Title: P03977 Ig kappa chain V-III region 50S10.1 in Mus musculus

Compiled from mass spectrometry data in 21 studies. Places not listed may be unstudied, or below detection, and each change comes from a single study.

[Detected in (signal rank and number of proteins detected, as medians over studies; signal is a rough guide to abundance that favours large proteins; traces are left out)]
- ascites [rank 120 of 1500 (2 studies, 52 to 190)]
- blood plasma [rank 220 of 760 (7 studies, 150 to 320)]
- blood serum [rank 270 of 950 (2 studies, 140 to 400)]
- urine [rank 590 of 2000 (1 study)]
- marginal zone B cells [rank 2600 of 4900 (1 study)]
- splenic marginal zone B cells [rank 2600 of 4900 (1 study)]
- ovary [rank 3900 of 5900 (1 study)]
- colon [rank 4800 of 8800 (1 study)]

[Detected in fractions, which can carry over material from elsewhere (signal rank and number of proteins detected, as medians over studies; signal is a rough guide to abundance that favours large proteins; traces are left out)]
- blood serum, chylomicrons [rank 65 of 320 (1 study)]
- blood serum, VLDL [rank 210 of 960 (1 study)]

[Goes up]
- epididymal visceral white adipose tissue of mice | 8 weeks high-fat diet vs 8 weeks regular chow | 3.6x (n=5)
- lung tissue of mice | bleomycin vs saline, in Vcan heterozygous mice | quantified only in Vcan+/- bleomycin (n=3)

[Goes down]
- cultured early preimplantation embryos of mice | cycloheximide (9 h) vs untreated (9 h) | 2x (n=2)
- primary hepatocytes isolated from liver of adult male C57BL/6NTac mice and 2D-cultured vs liver of adult male C57BL/6NTac mice | 24 h 2D culture of primary hepatocytes vs whole liver | quantified only in Liver (n=8)

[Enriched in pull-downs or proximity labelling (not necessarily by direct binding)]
- control-antibody and anti-ESRRB chromatin immunoprecipitates from crosslinked mouse E14 embryonic stem cells | anti-ESRRB IP vs control antibody IP, asynchronous cells | quantified only in Asyn ESRRB IP (n=3)